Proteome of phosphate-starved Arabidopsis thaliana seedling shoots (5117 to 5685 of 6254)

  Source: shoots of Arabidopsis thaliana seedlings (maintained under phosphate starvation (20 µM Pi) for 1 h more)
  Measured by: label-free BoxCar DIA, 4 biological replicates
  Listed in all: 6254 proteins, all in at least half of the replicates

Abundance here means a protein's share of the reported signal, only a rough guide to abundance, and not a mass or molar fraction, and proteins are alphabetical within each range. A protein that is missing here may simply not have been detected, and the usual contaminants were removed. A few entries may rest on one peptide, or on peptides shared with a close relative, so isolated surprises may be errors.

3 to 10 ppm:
  4CL4, 4-coumarate--CoA ligase 4
  ABCB27, ABC transporter B family member 27
  AGD12, ADP-ribosylation factor GTPase-activating protein AGD12
  AGD14, Probable ADP-ribosylation factor GTPase-activating protein AGD14
  AGD5, ADP-ribosylation factor GTPase-activating protein AGD5
  AHA7, ATPase 7, plasma membrane-type
  AHL13, AT-hook motif nuclear-localized protein 13
  ALY3, THO complex subunit 4C
  AMC6, Metacaspase-6
  APC7, Anaphase-promoting complex subunit 7
  APG3, Peptide chain release factor APG3, chloroplastic
  APK2, Adenylyl-sulfate kinase 2, chloroplastic
  ARID4, AT-rich interactive domain-containing protein 4
  ARP6, Actin-related protein 6
  ASN1, Asparagine synthetase [glutamine-hydrolyzing] 1
  At1g01453, Late embryogenesis abundant protein LEA-2 subgroup domain-containing protein
  At1g02360, Glycoside hydrolase family 19 catalytic domain-containing protein
  At1g04900, Protein arginine methyltransferase NDUFAF7
  At1g06650, 1-aminocyclopropane-1-carboxylate oxidase homolog 3
  At1g07080, At1g07080/F10K1_15
  At1g07210, Small ribosomal subunit protein bS18c
  At1g10850, Receptor-kinase isolog
  At1g11820, Glucan endo-1,3-beta-glucosidase 1
  At1g17220, Translation initiation factor IF-2, chloroplastic
  At1g19880, Regulator of chromosome condensation (RCC1) family protein
  At1g20410, tRNA pseudouridine(55) synthase
  At1g20540, Transducin/WD40 repeat-like superfamily protein
  At1g20760, Uncharacterized protein At1g20760
  At1g20970, Calponin-like domain protein
  AT1G29050.1
  At1g30680, Twinkle homolog protein, chloroplastic/mitochondrial
  At1g30880, Uncharacterized protein
  At1g32920, At1g32920/F9L11_25
  At1g48570, RanBP2-type domain-containing protein
  At1g50920, Nucleolar GTP-binding protein 1
  At1g52420, (thale cress) hypothetical protein
  At1g52800, 2-oxoglutarate (2OG) and Fe(II)-dependent oxygenase superfamily protein
  At1g56680, chitinase
  At1g60000, AT1G60000 protein
  At1g63830, PLAC8 family protein
  At1g64390, Endoglucanase 6
  At1g64430, AT1G64430 protein
  At1g66130, NAD(P)-binding Rossmann-fold superfamily protein
  At1g67325, RanBP2-type zinc finger protein At1g67325
  At1g68680, At1g68680
  At1g70190, F20P5.9 protein
  At1g71840, Transducin family protein / WD-40 repeat family protein
  AT1G74730.1
  At1g76020, Thioredoxin-like fold domain-containing protein
  At1g78460, (thale cress) hypothetical protein
  At1g79270, YTH domain-containing family protein
  At1g80270, Pentatricopeptide repeat-containing protein At1g80270, mitochondrial
  At2g04900, Transmembrane protein 256 homolog
  At2g11000, Uncharacterized protein At2g11000
  At2g14610, Pathogenesis-related protein 1
  At2g14835, Expressed protein
  At2g18190/At2g18193, AAA-ATPase At2g18190
  At2g19870, rRNA methyltransferase 1, mitochondrial
  At2g20390, Cytochrome oxidase complex assembly protein
  At2g22795, Uncharacterized protein
  At2g27900, AT2G27900 protein
  At2g28360, SIT4 phosphatase-associated family protein
  At2g30170, Probable protein phosphatase 2C 26
  At2g32000, DNA topoisomerase 3-beta
  At2g32170, Uncharacterized protein At2g32170
  At2g37680, Glucose-induced degradation-like protein
  At2g37870, Bifunctional inhibitor/plant lipid transfer protein/seed storage helical domain-containing protein
  At2g38790, Uncharacterized protein At2g38790
  At2g39795, Uncharacterized protein At2g39795, mitochondrial
  At2g42310, Uncharacterized protein
  At2g46540, At2g46540/F11C10.23
  At2g46900, AT2G46900 protein
  At3g01660, At3g01660
  At3g01980, NAD(P)-binding Rossmann-fold superfamily protein
  At3g04780, PITH domain-containing protein At3g04780
  At3g04930, Probable transcription factor At3g04930
  At3g05170, Phosphoglycerate mutase-like protein AT74
  At3g08610, NADH dehydrogenase [ubiquinone] 1 alpha subcomplex subunit 1
  At3g08840, D-alanine-D-alanine ligase family
  At3g08947, ARM repeat superfamily protein
  At3g10840, Alpha/beta-Hydrolases superfamily protein
  At3g12050, Uncharacterized protein At3g12050
  At3g13560, Glucan endo-1,3-beta-glucosidase 4
  At3g13990, GBF-interacting protein 1 N-terminal domain-containing protein
  AT3G14610.1
  At3g15810, Protein LURP-one-related 12
  At3g15940, Glycosyl transferase family 1 domain-containing protein
  At3g17365, S-adenosyl-L-methionine-dependent methyltransferases superfamily protein
  At3g17380, TRAF-like family protein
  At3g17770, At3g17770
  At3g18240, Small ribosomal subunit protein mS35 mitochondrial conserved domain-containing protein
  At3g18410, NADH dehydrogenase [ubiquinone] 1 beta subcomplex subunit 10-B
  At3g19430, Late embryogenesis abundant protein-related / LEA protein-like protein
  At3g20170, ARM repeat superfamily protein
  At3g20720, Amino-terminal region of chorein
  AT3G20960.1
  At3g23510, Amine oxidase domain-containing protein
  AT3G24200.1
  At3g27325, GPI inositol-deacylase
  At3g27390, Uncharacterized membrane protein At3g27390
  At3g33530, Transducin family protein / WD-40 repeat family protein
  At3g49140, Uncharacterized protein At3g49140
  At3g52610, GATA zinc finger protein
  At3g54970, D-aminoacid aminotransferase-like PLP-dependent enzymes superfamily protein
  At3g55020, Ypt/Rab-GAP domain of gyp1p superfamily protein
  At3g55160, (thale cress) hypothetical protein
  At3g56290, GATA-type transcription activator N-terminal domain-containing protein
  At3g58520, (thale cress) hypothetical protein
  At3g61690, Uncharacterized protein
  At3g61870, Plant/protein
  At3g62370, AT3G62370 protein
  At4g08350, Putative transcription elongation factor SPT5 homolog 1
  At4g10280, (thale cress) hypothetical protein
  At4g13730, Ypt/Rab-GAP domain of gyp1p superfamily protein
  At4g14615, Uncharacterized protein
  At4g15770, At4g15770
  At4g16580, Probable protein phosphatase 2C 55
  At4g18465, Probable pre-mRNA-splicing factor ATP-dependent RNA helicase DEAH9
  At4g18905, Transducin/WD40 repeat-like superfamily protein
  At4g20390, CASP-like protein 1B2
  At4g22000, (thale cress) hypothetical protein
  At4g23730, glucose-6-phosphate 1-epimerase
  At4g24160, 1-acylglycerol-3-phosphate O-acyltransferase
  At4g25730, Putative rRNA methyltransferase
  At4g30825, Pentatricopeptide repeat-containing protein At4g30825, chloroplastic
  At4g33945, Armadillo repeat-containing protein 6
  At4g34412, At4g34412
  At4g34730, Probable ribosome-binding factor A, chloroplastic
  At4g36960, RRM domain-containing protein
  At4g37330, Cytochrome P450 like protein
  AT4G37370.1
  AT4G38810.2
  At5g01610, Uncharacterized protein At5g01610
  At5g05990, AT5g05990/K18J17_19
  At5g07860, HXXXD-type acyl-transferase family protein
  At5g08100, Isoaspartyl peptidase/L-asparaginase 1
  At5g09770, At5g09770
  AT5G09840.1
  At5g11500, NFACT RNA-binding domain-containing protein
  At5g11580, Regulator of chromosome condensation (RCC1) family protein
  At5g14240, Uncharacterized protein At5g14240
  At5g14460, tRNA pseudouridine(55) synthase
  At5g15780, Proline-rich protein
  AT5G17910.1
  At5g18420, CCR4-NOT transcription complex subunit 11
  At5g18430, GDSL esterase/lipase At5g18430
  At5g18550, Zinc finger CCCH domain-containing protein 58
  AT5G19290.1
  At5g22620, Probable 2-carboxy-D-arabinitol-1-phosphatase
  At5g28830, Calcium-binding EF hand family protein
  At5g35735, Cytochrome b561 and DOMON domain-containing protein At5g35735
  At5g39110, Germin-like protein subfamily 1 member 14
  At5g40300, CASP-like protein 4A1
  AT5G43100.1
  At5g48220, indole-3-glycerol-phosphate synthase
  At5g49215, Pectin lyase-like superfamily protein
  At5g49800, Uncharacterized protein At5g49800
  At5g50100, Uncharacterized protein At5g50100, chloroplastic
  At5g50840, Alpha-taxilin-like protein
  AT5G51410.1
  At5g52840, Probable NADH dehydrogenase [ubiquinone] 1 alpha subcomplex subunit 5, mitochondrial
  AT5G54370.1
  At5g55960, Transmembrane protein 245
  At5g56910, Cystatin/monellin superfamily protein
  At5g58410, E3 ubiquitin-protein ligase listerin
  At5g58480, Glucan endo-1,3-beta-glucosidase 9
  At5g61350, Probable receptor-like protein kinase At5g61350
  AT5G63040.1
  At5g63260, Zinc finger CCCH domain-containing protein 67
  At5g65840, Thioredoxin superfamily protein
  AT5G66860.1
  ATG101, Autophagy-related protein 101
  ATG16, Autophagy-related protein 16
  ATG18A, Autophagy-related protein 18a
  ATG2, Autophagy-related protein 2
  ATG3, Autophagy-related protein 3
  ATG4B, Cysteine protease ATG4b
  ATJ3, Chaperone protein dnaJ 3
  B'ZETA, Serine/threonine protein phosphatase 2A 59 kDa regulatory subunit B' zeta isoform
  B1L, Protein BYPASS1-LIKE
  BIO2, Biotin synthase, mitochondrial
  BIO3-BIO1, Bifunctional dethiobiotin synthetase/7,8-diamino-pelargonic acid aminotransferase, mitochondrial
  BRI1, Protein BRASSINOSTEROID INSENSITIVE 1
  BRM, ATP-dependent helicase BRM
  BSK6, Serine/threonine-protein kinase BSK6
  bVPE, Vacuolar-processing enzyme beta-isozyme
  CB5-A, Cytochrome b5 isoform A
  CBC2, Serine/threonine-protein kinase 52
  CBSDUFCH1, Putative DUF21 domain-containing protein At3g13070, chloroplastic
  CCR4-4, Carbon catabolite repressor protein 4 homolog 4
  CEL5, Endoglucanase 3
  CESA6, Cellulose synthase A catalytic subunit 6 [UDP-forming]
  CHUP1, Protein CHUP1, chloroplastic
  CINV2, Alkaline/neutral invertase CINV2
  CKL13, Casein kinase 1-like protein 13
  CKL8, Casein kinase 1-like protein 8
  CLPB1, Chaperone protein ClpB1
  CML24, Calcium-binding protein CML24
  CML27, Probable calcium-binding protein CML27
  COG0212, 5-formyltetrahydrofolate cyclo-ligase-like protein COG0212
  CPK5, Calcium-dependent protein kinase 5
  CPSF30, 30-kDa cleavage and polyadenylation specificity factor 30
  CRSP, CO(2)-response secreted protease
  CRWN4/BCAT5, Protein CROWDED NUCLEI 4
  CSLA14, Probable glucomannan 4-beta-mannosyltransferase 14
  CUL4, Cullin-4
  CXE11, Probable carboxylesterase 11
  CXE18, Probable carboxylesterase 18
  CYP21-2, Peptidyl-prolyl cis-trans isomerase CYP21-2
  CYP705A22, Cytochrome P450 705A22
  CYP72A13, Cytochrome P450 72A13
  DGK5, Diacylglycerol kinase 5
  DGS1, Protein DGS1, mitochondrial
  DLD, D-lactate dehydrogenase [cytochrome], mitochondrial
  DRP3B, Dynamin-related protein 3B
  DUT, Deoxyuridine 5'-triphosphate nucleotidohydrolase
  DWA2, WD repeat-containing protein DWA2
  ECA1, Calcium-transporting ATPase 1, endoplasmic reticulum-type
  EIN2, Ethylene-insensitive protein 2
  ELP5, Elongator complex protein 5
  ENDO1, Endonuclease 1
  ENGASE2, Cytosolic endo-beta-N-acetylglucosaminidase 2
  FAR1, Fatty acyl-CoA reductase 1
  FKBP15-1, Peptidyl-prolyl cis-trans isomerase FKBP15-1
  FKBP17-2, Peptidyl-prolyl cis-trans isomerase FKBP17-2, chloroplastic
  FKBP42, Peptidyl-prolyl cis-trans isomerase FKBP42
  FLS2, LRR receptor-like serine/threonine-protein kinase FLS2
  FTSHI5, Probable inactive ATP-dependent zinc metalloprotease FTSHI 5, chloroplastic
  GAE5, UDP-glucuronate 4-epimerase 5
  GAUT6/GAUT5, Probable galacturonosyltransferase 6
  GB1, Guanine nucleotide-binding protein subunit beta
  GC5, Golgin candidate 5
  GEM, GLABRA2 expression modulator
  GOS12, Golgi SNAP receptor complex member 1-2
  gpmA1, 2,3-bisphosphoglycerate-dependent phosphoglycerate mutase 1
  GSTL1, Glutathione S-transferase L1
  GSTU14, Glutathione S-transferase U14
  GSTU6, Glutathione S-transferase U6
  HCF173, Protein HIGH CHLOROPHYLL FLUORESCENCE PHENOTYPE 173, chloroplastic
  HDT4, Histone deacetylase HDT4
  HIPL2, HIPL2 protein
  HIPP05, Heavy metal-associated isoprenylated plant protein 5
  HOS15, WD40 repeat-containing protein HOS15
  HPAT1, Hydroxyproline O-arabinosyltransferase 1
  HSFA1D/HSFA1E/HSFA1A/…, Heat stress transcription factor A-1d
  IMPL1, Phosphatase IMPL1, chloroplastic
  INVA, Alkaline/neutral invertase A, mitochondrial
  JAL8, Jacalin-related lectin 8
  JMJ14, Lysine-specific demethylase JMJ14
  KIN11, SNF1-related protein kinase catalytic subunit alpha KIN11
  KLCR3, Protein KINESIN LIGHT CHAIN-RELATED 3
  KOC1, Protein KINASE OF THE OUTER CHLOROPLAST MEMBRANE 1
  LCB2b/LCB2a, Long chain base biosynthesis protein 2b
  LDL1, Lysine-specific histone demethylase 1 homolog 1
  LECRK41, L-type lectin-domain containing receptor kinase IV.1
  LFR, Armadillo repeat-containing protein LFR
  LIL3.1, Light-harvesting complex-like protein 3 isotype 1, chloroplastic
  LOX3, Lipoxygenase 3, chloroplastic
  LPE1, Protein LOW PHOTOSYNTHETIC EFFICIENCY 1, chloroplastic
  LPP3, Putative lipid phosphate phosphatase 3, chloroplastic
  LTPG22, Non-specific lipid transfer protein GPI-anchored 22
  LUP1, Lupeol synthase 1
  MIEL1, E3 ubiquitin-protein ligase MIEL1
  MORF1, Multiple organellar RNA editing factor 1, mitochondrial
  MOS1, Protein MODIFIER OF SNC1 1
  MOS11, Protein MODIFIER OF SNC1 11
  MOT2, Molybdate transporter 2
  MPK3, Mitogen-activated protein kinase 3
  MRN1, Marneral synthase
  MTA, N(6)-adenosine-methyltransferase MT-A70-like
  MTERF4, Transcription termination factor MTERF4, chloroplastic
  NAS3, Nicotianamine synthase 3
  NAT3, Nucleobase-ascorbate transporter 3
  NCER2, Neutral ceramidase 2
  NEET, CDGSH iron-sulfur domain-containing protein NEET
  NFD5, Small ribosomal subunit protein mS77 (rPPR2)
  NOP5-1, Probable nucleolar protein 5-1
  NPC1, Non-specific phospholipase C1
  NPF2.10, Protein NRT1/ PTR FAMILY 2.10
  NPF2.13, Protein NRT1/ PTR FAMILY 2.13
  NRPB1, DNA-directed RNA polymerase II subunit RPB1
  NRPB7, DNA-directed RNA polymerase II subunit 7
  NSL1, MACPF domain-containing protein NSL1
  NUDT11, Nudix hydrolase 11
  NUP96, Nuclear pore complex protein NUP96
  OFUT15, O-fucosyltransferase 15
  OFUT39, O-fucosyltransferase 39
  ORP3B, Oxysterol-binding protein-related protein 3B
  OSCA1, Hyperosmolality-gated Ca2+ permeable channel 1.1
  OTU5, OVARIAN TUMOR DOMAIN-containing deubiquitinating enzyme 5
  PAHX, Phytanoyl-CoA dioxygenase
  PAP20, Probable purple acid phosphatase 20
  PBE2, Proteasome subunit beta type-5-B
  PBS1, Serine/threonine-protein kinase PBS1
  PCN, WD repeat-containing protein PCN
  PDC3, Pyruvate decarboxylase 3
  PDH-E1 BETA, Pyruvate dehydrogenase E1 component subunit beta-2, chloroplastic
  PDLP8, Plasmodesmata-located protein 8
  PDP3, PWWP domain-containing protein 3
  PERK1, Proline-rich receptor-like protein kinase PERK1
  PGL1, Probable 6-phosphogluconolactonase 1
  PH1, Pleckstrin homology domain-containing protein 1
  PHB4, Prohibitin-4, mitochondrial
  PIN3, Auxin efflux carrier component 3
  PNSB1, Photosynthetic NDH subunit of subcomplex B 1, chloroplastic
  POLIA, DNA polymerase I A, chloroplastic/mitochondrial
  PP2A8, Protein PHLOEM PROTEIN 2-LIKE A8
  PRMT11, Protein arginine N-methyltransferase 1.1
  PRMT16, Protein arginine N-methyltransferase 1.6
  PRN2, Pirin-like protein 2
  PRP31, U4/U6 small nuclear ribonucleoprotein Prp31 homolog
  PRS1, Ribose-phosphate pyrophosphokinase 1, chloroplastic
  PSAG, Photosystem I reaction center subunit V, chloroplastic
  PSAO, Photosystem I subunit O
  PUB4, U-box domain-containing protein 4
  PUB44, U-box domain-containing protein 44
  PUX11, Plant UBX domain-containing protein 11
  PUX5, Plant UBX domain-containing protein 5
  RABE1A, Ras-related protein RABE1a
  RABG2, Ras-related protein RABG2
  RABG3D, Ras-related protein RABG3d
  RABH1E, Ras-related protein RABH1e
  RBL4, RHOMBOID-like protein 4
  RBX1A, RING-box protein 1a
  REIL1, Cytoplasmic 60S subunit biogenesis factor REI1 homolog 1
  REM1.4, Remorin 1.4
  RH22, DEAD-box ATP-dependent RNA helicase 22
  RIE1, E3 ubiquitin protein ligase RIE1
  RLF, Cytochrome b5 domain-containing protein RLF
  rpl33, Large ribosomal subunit protein bL33c
  RPL35, Large ribosomal subunit protein bL35c
  RPL5B, Large ribosomal subunit protein uL18y
  RPL7D, Large ribosomal subunit protein uL30w
  RPS14C, Small ribosomal subunit protein uS11x
  RTNLB14, Reticulon-like protein B14
  SCPL24, Serine carboxypeptidase 24
  SCPL46, Serine carboxypeptidase-like 46
  SD11, G-type lectin S-receptor-like serine/threonine-protein kinase SD1-1
  SE, Serrate RNA effector molecule
  SEC16B, Protein transport protein SEC16B homolog
  SIP2-1, Probable aquaporin SIP2-1
  SLP1, Shewanella-like protein phosphatase 1
  SMC1, Structural maintenance of chromosomes protein 1
  SNAP33, SNAP25 homologous protein SNAP33
  SRP-54C, Signal recognition particle subunit SRP54 3
  STY13, Serine/threonine-protein kinase STY13
  SUC2, Sucrose transport protein SUC2
  SYP32, Syntaxin-32
  SYP61, Syntaxin-61
  TBR, Protein trichome birefringence
  THE1, Receptor-like protein kinase THESEUS 1
  THI2.1, Thionin-2.1
  THO2, THO complex subunit 2
  TIM10, Mitochondrial import inner membrane translocase subunit TIM10
  TL20.3, Thylakoid lumenal protein TL20.3, chloroplastic
  TMN5, Transmembrane 9 superfamily member 5
  TOL6, TOM1-like protein 6
  TOM2AH1, Tetraspanin-20
  TOPP3, Serine/threonine-protein phosphatase PP1 isozyme 3
  TOR1, Microtubule-associated protein TORTIFOLIA1
  TSC10B, 3-dehydrosphinganine reductase TSC10B
  TYRAAT1, Arogenate dehydrogenase 1, chloroplastic
  UBP8, Ubiquitin carboxyl-terminal hydrolase 8
  UCH1, Ubiquitin carboxyl-terminal hydrolase
  UGT86A2, UDP-glycosyltransferase 86A2
  UKL4, Uridine kinase-like protein 4
  VPS35B, Vacuolar protein sorting-associated protein 35B
  WAV2, Alpha/beta hydrolase domain-containing protein WAV2
  WDL4, Protein WVD2-like 4
  WDR12, Ribosome biogenesis protein WDR12 homolog
  XCT, Protein XAP5 CIRCADIAN TIMEKEEPER
  XEG113, Arabinosyltransferase XEG113
  XTH31, Xyloglucan endotransglucosylase/hydrolase protein 31
  XTH8, Probable xyloglucan endotransglucosylase/hydrolase protein 8
  YKT62, VAMP-like protein YKT62
  ZIP4, Zinc transporter 4, chloroplastic

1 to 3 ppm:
  AAPT2, Choline/ethanolaminephosphotransferase 2
  ACA9, Calcium-transporting ATPase 9, plasma membrane-type
  ACL5, Thermospermine synthase ACAULIS5
  AERO1, Endoplasmic reticulum oxidoreductin-1
  AHL23, AT-hook motif nuclear-localized protein 23
  AK3, Aspartokinase 3, chloroplastic
  ALA10, Phospholipid-transporting ATPase 10
  AMY1, Alpha-amylase 1
  ANTR6, Probable anion transporter 6, chloroplastic
  At1g05087, Dentin sialophosphoprotein
  At1g06640, 1-aminocyclopropane-1-carboxylate oxidase homolog 2
  At1g08940, Phosphoglycerate mutase-like protein AT74H
  At1g10580, Pre-mRNA-processing factor 17
  At1g15370, Coatomer subunit zeta
  At1g23170, Uncharacterized protein
  At1g23850, Uncharacterized protein At1g23850
  AT1G25260.1
  At1g31850, Probable methyltransferase PMT20
  At1g32410, Vacuolar protein sorting-associated protein 55 homolog
  At1g42480, TLR4 regulator/MIR-interacting MSAP protein
  At1g51160, Trafficking protein particle complex subunit
  At1g54790, GDSL esterase/lipase At1g54790
  At1g54890, Uncharacterized protein At1g54890
  At1g55840, At1g55840/F14J16_2
  AT1G56310.1
  At1g59950, Aldo/keto reductase
  At1g63810, Nucleolar protein
  At1g66180, Peptidase A1 domain-containing protein
  At1g68300, (thale cress) hypothetical protein
  At1g69250, Uncharacterized protein
  At1g74300, Alpha/beta-Hydrolases superfamily protein
  At1g77520, At1g77520
  At1g78140, Uncharacterized methyltransferase At1g78140, chloroplastic
  At2g03140, Alpha/beta-Hydrolases superfamily protein
  At2g18630, UPF0496 protein At2g18630
  At2g18770, Signal recognition particle receptor subunit beta
  At2g19400, non-specific serine/threonine protein kinase
  At2g19790, AP-4 complex subunit sigma
  At2g24290, Expressed protein
  At2g25670, (thale cress) hypothetical protein
  At2g31350, Hydroxyacylglutathione hydrolase 2, mitochondrial
  At2g38695, Transmembrane protein
  At2g40600, Appr-1-p processing enzyme family protein
  At2g45260, Myosin-4 protein (DUF641)
  At2g45640, Histone deacetylase complex subunit SAP18
  At2g47850, Zinc finger CCCH domain-containing protein 32
  At3g05520, F-actin-capping protein subunit alpha
  AT3G05990.1
  At3g07660, Flocculation protein (DUF1296)
  AT3G07750.1
  At3g11530, Vacuolar protein sorting 55 (VPS55) family protein
  At3g12080, Uncharacterized protein At3g12080
  At3g12130, Zinc finger CCCH domain-containing protein 36
  At3g21300, Uncharacterized protein At3g21300
  At3g21400, Dynein beta chain, ciliary protein
  At3g22220, HAT transposon superfamily
  At3g24040, Glycosyltransferase
  At3g28270, UPF0496 protein At3g28270
  At3g29240, AT3g29240/MXO21_9
  At3g49000, DNA-directed RNA polymerase III subunit RPC3
  At3g54760, Dentin sialophosphoprotein-like protein
  At3g56820, AT3g56820/T8M16_150
  At3g59480, Probable fructokinase-4
  At4g09420, Disease resistance protein (TIR-NBS class)
  At4g09760, Probable choline kinase 3
  At4g15010, AT4G15010 protein
  At4g18230, UDP-N-acetylglucosamine transferase subunit ALG14
  At4g25140, Oleosin 18.5 kDa
  At4g27400, Late embryogenesis abundant (LEA) protein-like protein
  At4g37660, AT4g37660/F19F18_150
  At5g01230, Putative tRNA (cytidine(32)/guanosine(34)-2'-O)-methyltransferase
  At5g09890, non-specific serine/threonine protein kinase
  At5g17060, ADP-ribosylation factor
  At5g19370, Rhodanese-like/PpiC domain-containing protein 12, chloroplastic
  AT5G22460.1
  At5g22480, Zinc finger ZPR1-type domain-containing protein
  At5g23535, (thale cress) hypothetical protein
  At5g24810, ABC1 family protein
  ATE1, Arginyl-tRNA--protein transferase 1
  BAG4, BAG family molecular chaperone regulator 4
  BGLU24, Beta-glucosidase 24
  BUB3.2/BUB3.1, Mitotic checkpoint protein BUB3.2
  CABIN1, Calcineurin-binding protein 1
  CAND7, Protein CANDIDATE G-PROTEIN COUPLED RECEPTOR 7
  CASP1, Casparian strip membrane protein 1
  CCR4-1, Carbon catabolite repressor protein 4 homolog 1
  CCR4-2, Carbon catabolite repressor protein 4 homolog 2
  CDC5, Cell division cycle 5-like protein
  CID10, Polyadenylate-binding protein-interacting protein 10
  CML23, Probable calcium-binding protein CML23
  CML43, Probable calcium-binding protein CML43
  CPK7, Calcium-dependent protein kinase 7
  CPSF100, Cleavage and polyadenylation specificity factor subunit 2
  CS26, S-sulfo-L-cysteine synthase (O-acetyl-L-serine-dependent), chloroplastic
  CSD2, Superoxide dismutase [Cu-Zn] 2, chloroplastic
  CSLC4, Xyloglucan glycosyltransferase 4
  CSN6B, COP9 signalosome complex subunit 6b
  CST, Probable serine/threonine-protein kinase CST
  CYCL1-1, Cyclin-L1-1
  CYP71B11, Cytochrome P450 71B11
  CYP79F2, Hexahomomethionine N-hydroxylase
  CYP86A1, Cytochrome P450 86A1
  DBR1, Lariat debranching enzyme
  DEK2, DEK domain-containing chromatin-associated protein 2
  DSEL, Phospholipase A1-IIgamma
  EMB2369, Leucine--tRNA ligase, chloroplastic/mitochondrial
  ENODL9, Early nodulin-like protein 9
  ERDJ3B, DnaJ protein ERDJ3B
  ESP3, Pre-mRNA-splicing factor ATP-dependent RNA helicase DEAH1
  FH7, Formin-like protein 7
  FIB2, rRNA 2'-O-methyltransferase fibrillarin 2
  FIS1A, Mitochondrial fission 1 protein A
  FKGP, Bifunctional fucokinase/GDP-fucose pyrophosphorylase
  FLXL4, Protein FLX-like 4
  FPGS1, Folylpolyglutamate synthase
  FPGS2, Folylpolyglutamate synthase
  FRO5, Ferric reduction oxidase 5
  GEK1, D-aminoacyl-tRNA deacylase
  gpmA2, 2,3-bisphosphoglycerate-dependent phosphoglycerate mutase 2
  GRP3S, Glycine-rich protein 3 short isoform
  HOP3, Hsp70-Hsp90 organizing protein 3
  HPAT3, Hydroxyproline O-arabinosyltransferase 3
  HVA22A, HVA22-like protein a
  IMK2, Probably inactive leucine-rich repeat receptor-like protein kinase IMK2
  IP5P2, Type I inositol polyphosphate 5-phosphatase 2
  IQD31, Protein IQ-DOMAIN 31
  KIN13B, Kinesin-like protein KIN-13B
  KINB2, SNF1-related protein kinase regulatory subunit beta-2
  LAMP1, Probable glutamate carboxypeptidase LAMP1
  LARP1A, La-related protein 1A
  LARP1C, La-related protein 1C
  LPA2, Protein LPA2
  LTPG1, Non-specific lipid transfer protein GPI-anchored 1
  LTPG5, Non-specific lipid transfer protein GPI-anchored 5
  MED18, Mediator of RNA polymerase II transcription subunit 18
  MINE1, Cell division topological specificity factor homolog, chloroplastic
  MPC1, Mitochondrial pyruvate carrier 1
  MPK17, Mitogen-activated protein kinase 17
  NET1D, Protein NETWORKED 1D
  NF-YB11, DNA polymerase II subunit B4
  NOC3, Nucleolar complex-associated protein 3
  NOL, Chlorophyll(ide) b reductase NOL, chloroplastic
  NPF2.11, Protein NRT1/ PTR FAMILY 2.11
  NUP54, Nuclear pore complex protein NUP54
  OFUT31, O-fucosyltransferase 31
  OPT3, Oligopeptide transporter 3
  OXA1L, Mitochondrial inner membrane protein OXA1-like
  P4H1, Prolyl 4-hydroxylase 1
  P4H9, Probable prolyl 4-hydroxylase 9
  PABN2, Polyadenylate-binding protein 2
  PAL4, Phenylalanine ammonia-lyase 4
  PBL19, Probable serine/threonine-protein kinase PBL19
  PCMP-E67, Pentatricopeptide repeat-containing protein At1g71490
  PER24, Peroxidase 24
  PFD1, Prefoldin subunit 1
  PS2, Inorganic pyrophosphatase 1
  PSBT, Photosystem II 5 kDa protein, chloroplastic
  PUB41, U-box domain-containing protein 41
  PUMPKIN, Uridylate kinase PUMPKIN, chloroplastic
  PUX1, Plant UBX domain-containing protein 1
  RBP47B, Polyadenylate-binding protein RBP47B
  RD29A, Low-temperature-induced 78 kDa protein
  REC2, Protein REDUCED CHLOROPLAST COVERAGE 2
  RGLG4, E3 ubiquitin-protein ligase RGLG4
  RH21, DEAD-box ATP-dependent RNA helicase 21
  RH39, DEAD-box ATP-dependent RNA helicase 39
  RH5, DEAD-box ATP-dependent RNA helicase 5
  RH7, DEAD-box ATP-dependent RNA helicase 7
  RH9, DEAD-box ATP-dependent RNA helicase 9, mitochondrial
  RLM3, Disease resistance protein RLM3
  RPL18AC, Large ribosomal subunit protein eL20x
  RPL2-C, Large ribosomal subunit protein uL2my, C-terminal part
  RPL28, Large ribosomal subunit protein bL28c
  RPL7AB, Large ribosomal subunit protein eL8y
  RPS13B, Small ribosomal subunit protein uS15y
  RRP44A, Exosome complex exonuclease RRP44 homolog A
  RUS1, Protein root UVB sensitive 1, chloroplastic
  SDF2, Stromal cell-derived factor 2-like protein
  SEC31A, Protein transport protein SEC31 homolog A
  SS3, Starch synthase 3, chloroplastic/amyloplastic
  SYD, Chromatin structure-remodeling complex protein SYD
  SYP43, Syntaxin-43
  TGD3, Protein TRIGALACTOSYLDIACYLGLYCEROL 3, chloroplastic
  TIF3K1, Eukaryotic translation initiation factor 3 subunit K
  TNO1, Trans-Golgi network-localized SYP41-interacting protein 1
  TOM20-2, Mitochondrial import receptor subunit TOM20-2
  TPS13, (Z)-gamma-bisabolene synthase 2
  UBP10/UBP9, Ubiquitin carboxyl-terminal hydrolase 10
  UGT71B1, UDP-glycosyltransferase 71B1
  UGT73B3, UDP-glycosyltransferase 73B3
  URH1, Uridine nucleosidase 1
  WDL5, Protein WVD2-like 5
  WLIM2B, LIM domain-containing protein WLIM2b